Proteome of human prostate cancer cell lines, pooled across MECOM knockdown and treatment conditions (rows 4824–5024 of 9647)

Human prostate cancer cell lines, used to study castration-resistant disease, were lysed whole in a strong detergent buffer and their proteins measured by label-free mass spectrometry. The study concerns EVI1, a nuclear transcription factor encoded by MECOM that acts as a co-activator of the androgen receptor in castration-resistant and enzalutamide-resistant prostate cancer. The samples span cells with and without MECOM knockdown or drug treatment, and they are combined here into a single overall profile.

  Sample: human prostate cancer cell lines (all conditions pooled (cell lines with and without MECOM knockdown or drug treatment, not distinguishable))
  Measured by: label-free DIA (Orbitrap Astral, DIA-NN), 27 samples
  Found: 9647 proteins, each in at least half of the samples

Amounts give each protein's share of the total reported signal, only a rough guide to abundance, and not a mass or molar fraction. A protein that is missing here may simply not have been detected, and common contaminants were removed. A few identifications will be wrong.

  REEP6 [Q96HR9]; 17 ppm
  PHKG2 [P15735]; 17 ppm
  MANEA [Q5SRI9]; 17 ppm
  NTHL1 [P78549]; 17 ppm
  RNF14 [Q9UBS8]; 17 ppm
  PFKFB3 [Q16875]; 17 ppm
  PPP1R3D [O95685]; 17 ppm
  UBN2 [Q6ZU65]; 17 ppm
  KIF20A [O95235]; 17 ppm
  PABIR1 [Q96E09]; 17 ppm
  ERCC3 [P19447]; 17 ppm
  RPP25 [Q9BUL9]; 17 ppm
  KMT2A [Q03164]; 17 ppm
  ATM [Q13315]; 17 ppm
  SHROOM4 [Q9ULL8]; 17 ppm
  PBX2 [P40425]; 17 ppm
  VHL [P40337]; 17 ppm
  RAB17 [Q9H0T7]; 17 ppm
  TTN [Q8WZ42]; 17 ppm
  KIF16B [Q96L93]; 17 ppm
  PLK1 [P53350]; 17 ppm
  GTPBP6 [O43824]; 17 ppm
  GK [P32189]; 17 ppm
  COMMD5 [Q9GZQ3]; 17 ppm
  CHM [P24386]; 17 ppm
  YY2 [O15391]; 17 ppm
  C18orf32 [Q8TCD1]; 17 ppm
  PHKB [Q93100]; 17 ppm
  COQ5 [Q5HYK3]; 17 ppm
  MAEA [Q7L5Y9]; 17 ppm
  STK32C [Q86UX6]; 17 ppm
  WDR6 [Q9NNW5]; 17 ppm
  CRIPT [Q9P021]; 17 ppm
  NF2 [P35240]; 17 ppm
  NOVA1 [P51513]; 17 ppm
  FNDC3B [Q53EP0]; 17 ppm
  AAMDC [Q9H7C9]; 17 ppm
  DPH2 [Q9BQC3]; 17 ppm
  ZNF384 [Q8TF68]; 17 ppm
  TDRD3 [Q9H7E2]; 17 ppm
  SUMO3 [P55854]; 17 ppm
  KAT8 [Q9H7Z6]; 17 ppm
  TUT1 [Q9H6E5]; 17 ppm
  USP46 [P62068]; 17 ppm
  VTI1A [Q96AJ9]; 17 ppm
  MTARC2 [Q969Z3]; 17 ppm
  APH1A [Q96BI3]; 17 ppm
  SLC39A11 [Q8N1S5]; 17 ppm
  LETMD1 [Q6P1Q0]; 17 ppm
  GTF2H2 [Q13888]; 17 ppm
  OSBPL2 [Q9H1P3]; 17 ppm
  TUBGCP6 [Q96RT7]; 17 ppm
  MSL1 [Q68DK7]; 17 ppm
  TRAPPC13 [A5PLN9]; 17 ppm
  TRAF2 [Q12933]; 17 ppm
  TMEM167A [Q8TBQ9]; 17 ppm
  CLK2 [P49760]; 17 ppm
  TRIM47 [Q96LD4]; 17 ppm
  NSMCE2 [Q96MF7]; 17 ppm
  SCRN1 [Q12765]; 17 ppm
  NADSYN1 [Q6IA69]; 17 ppm
  INPP5K [Q9BT40]; 17 ppm
  SETD2 [Q9BYW2]; 17 ppm
  ZNF800 [Q2TB10]; 17 ppm
  MLPH [Q9BV36]; 17 ppm
  WASHC2A [Q641Q2]; 17 ppm
  CHD3 [Q12873]; 17 ppm
  TAF9B [Q9HBM6]; 17 ppm
  KIF3B [O15066]; 17 ppm
  RECQL4 [O94761]; 17 ppm
  PPP3CB [P16298]; 17 ppm
  PLCH1 [Q4KWH8]; 17 ppm
  FASTKD5 [Q7L8L6]; 17 ppm
  GSTCD [Q8NEC7]; 17 ppm
  ADAT3 [Q96EY9]; 17 ppm
  ARID4B [Q4LE39]; 17 ppm
  TOP3B [O95985]; 17 ppm
  TNFRSF10B [O14763]; 17 ppm
  ACTR3B [Q9P1U1]; 17 ppm
  NSMCE3 [Q96MG7]; 17 ppm
  NGLY1 [Q96IV0]; 17 ppm
  CEP170 [Q5SW79]; 17 ppm
  OXR1 [Q8N573]; 17 ppm
  NCAPH2 [Q6IBW4]; 17 ppm
  MTUS1 [Q9ULD2]; 17 ppm
  DSN1 [Q9H410]; 16 ppm
  RMI1 [Q9H9A7]; 16 ppm
  TJAP1 [Q5JTD0]; 16 ppm
  ECHDC1 [Q9NTX5]; 16 ppm
  CD320 [Q9NPF0]; 16 ppm
  USP3 [Q9Y6I4]; 16 ppm
  POLR2J [P52435]; 16 ppm
  CETN3 [O15182]; 16 ppm
  NKX2-8 [O15522]; 16 ppm
  HPF1 [Q9NWY4]; 16 ppm
  FCSK [Q8N0W3]; 16 ppm
  PHF1 [O43189]; 16 ppm
  USP22 [Q9UPT9]; 16 ppm
  DPH1 [Q9BZG8]; 16 ppm
  TEX30 [Q5JUR7]; 16 ppm
  EPDR1 [Q9UM22]; 16 ppm
  ATP1A3 [P13637]; 16 ppm
  DENND4C [Q5VZ89]; 16 ppm
  ZNF609 [O15014]; 16 ppm
  CRB3 [Q9BUF7]; 16 ppm
  CRELD1 [Q96HD1]; 16 ppm
  TP53I11 [O14683]; 16 ppm
  PIK3CD [O00329]; 16 ppm
  TAOK2 [Q9UL54]; 16 ppm
  XXYLT1 [Q8NBI6]; 16 ppm
  AP1S3 [Q96PC3]; 16 ppm
  TEFM [Q96QE5]; 16 ppm
  CTTNBP2NL [Q9P2B4]; 16 ppm
  ELAPOR1 [Q6UXG2]; 16 ppm
  ECT2 [Q9H8V3]; 16 ppm
  BSDC1 [Q9NW68]; 16 ppm
  TAPT1 [Q6NXT6]; 16 ppm
  RXRB [P28702]; 16 ppm
  SELENOS [Q9BQE4]; 16 ppm
  INTS2 [Q9H0H0]; 16 ppm
  BLOC1S5 [Q8TDH9]; 16 ppm
  NAF1 [Q96HR8]; 16 ppm
  P3H4 [Q92791]; 16 ppm
  RXRA [P19793]; 16 ppm
  UBR2 [Q8IWV8]; 16 ppm
  PSMC3IP [Q9P2W1]; 16 ppm
  ERF [P50548]; 16 ppm
  IMPACT [Q9P2X3]; 16 ppm
  DST [Q03001]; 16 ppm
  TRIM65 [Q6PJ69]; 16 ppm
  CAMLG [P49069]; 16 ppm
  KBTBD7 [Q8WVZ9]; 16 ppm
  NPEPL1 [Q8NDH3]; 16 ppm
  CENPQ [Q7L2Z9]; 16 ppm
  DNAJC30 [Q96LL9]; 16 ppm
  PLCD3 [Q8N3E9]; 16 ppm
  KLF16 [Q9BXK1]; 16 ppm
  RMI2 [Q96E14]; 16 ppm
  PPP1R21 [Q6ZMI0]; 16 ppm
  DGCR8 [Q8WYQ5]; 16 ppm
  CDK5RAP1 [Q96SZ6]; 16 ppm
  MED30 [Q96HR3]; 16 ppm
  ACTMAP [Q5BKX5]; 16 ppm
  RAB25 [P57735]; 16 ppm
  GLE1 [Q53GS7]; 16 ppm
  CLMN [Q96JQ2]; 16 ppm
  AFF4 [Q9UHB7]; 16 ppm
  KIF18A [Q8NI77]; 16 ppm
  RPUSD3 [Q6P087]; 16 ppm
  SMTNL2 [Q2TAL5]; 16 ppm
  SYNRG [Q9UMZ2]; 16 ppm
  LENG9 [Q96B70]; 16 ppm
  TAF6 [P49848]; 16 ppm
  WDR87 [Q6ZQQ6]; 16 ppm
  UACA [Q9BZF9]; 16 ppm
  PUS3 [Q9BZE2]; 16 ppm
  UQCC4 [Q4G0I0]; 16 ppm
  NUDT14 [O95848]; 16 ppm
  MED6 [O75586]; 16 ppm
  PTTG1IP [P53801]; 16 ppm
  TATDN3 [Q17R31]; 16 ppm
  PPL [O60437]; 16 ppm
  BCL10 [O95999]; 16 ppm
  ACOT9 [Q9Y305]; 16 ppm
  CAMKK1 [Q8N5S9]; 16 ppm
  NEDD4 [P46934]; 16 ppm
  ERLEC1 [Q96DZ1]; 16 ppm
  ARRDC1 [Q8N5I2]; 16 ppm
  CCDC71L [Q8N9Z2]; 16 ppm
  NBDY [A0A0U1RRE5]; 16 ppm
  SH2D4A [Q9H788]; 16 ppm
  SETD1A [O15047]; 16 ppm
  MMS22L [Q6ZRQ5]; 16 ppm
  PHF2 [O75151]; 16 ppm
  URGCP [Q8TCY9]; 16 ppm
  CYP2U1 [Q7Z449]; 16 ppm
  GALNT1 [Q10472]; 16 ppm
  BOD1L1 [Q8NFC6]; 16 ppm
  RIOK1 [Q9BRS2]; 16 ppm
  ATF7IP [Q6VMQ6]; 16 ppm
  MYO9B [Q13459]; 16 ppm
  PRSS21 [Q9Y6M0]; 16 ppm
  PTPN12 [Q05209]; 16 ppm
  PLEKHH3 [Q7Z736]; 16 ppm
  STEEP1 [Q9H5V9]; 16 ppm
  SIRT6 [Q8N6T7]; 16 ppm
  KIN [O60870]; 16 ppm
  STAT2 [P52630]; 16 ppm
  PBXIP1 [Q96AQ6]; 16 ppm
  COL6A1 [P12109]; 16 ppm
  PI4KA [P42356]; 16 ppm
  PIK3R4 [Q99570]; 16 ppm
  ARID5B [Q14865]; 16 ppm
  PNPLA2 [Q96AD5]; 16 ppm
  RIOK2 [Q9BVS4]; 16 ppm
  FARP1 [Q9Y4F1]; 16 ppm
  SLC11A2 [P49281]; 16 ppm
  STX16 [O14662]; 16 ppm
  YEATS4 [O95619]; 16 ppm
  TYW3 [Q6IPR3]; 16 ppm
  INTS14 [Q96SY0]; 16 ppm